**PC O-16:0_20:5**

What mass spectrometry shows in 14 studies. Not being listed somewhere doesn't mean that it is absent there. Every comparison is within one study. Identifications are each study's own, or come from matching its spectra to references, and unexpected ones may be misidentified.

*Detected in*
blood plasma (Homo sapiens) — 3 studies
skeletal muscle (Danio rerio) — 1 study
HEK293 cells (Homo sapiens) — 1 study
tongue (Homo sapiens) — 1 study
subcutaneous adipose tissue (Homo sapiens) — 1 study
visceral adipose tissue (Homo sapiens) — 1 study
blood (Homo sapiens) — 1 study
PANC-1 cells (Homo sapiens) — 1 study
MIA PaCa-2 cells (Homo sapiens) — 1 study
RCC4 cells (Homo sapiens) — 1 study
C2C12 cells (Mus musculus) — 1 study
kidney (Mus musculus) — 1 study
liver (Mus musculus) — 1 study
embryonic fibroblasts (Mus musculus) — 1 study
blood serum (Mus musculus) — 1 study

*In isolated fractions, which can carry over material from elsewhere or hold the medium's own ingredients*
heart, mitochondria (Mus musculus) — 1 study

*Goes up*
adipose tissue of wild-caught male Mozambique tilapia from Loskop Dam | pansteatitis vs healthy, in males | 6.5x (n=9)
kidney of 8-10 week old male C57BL/6J mice | Fads2 knockout vs wild type | 1.7x (n=3)

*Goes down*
human MiaPaCa2 pancreatic cancer cells | gemcitabine-resistant vs control | 2.4x (n=3)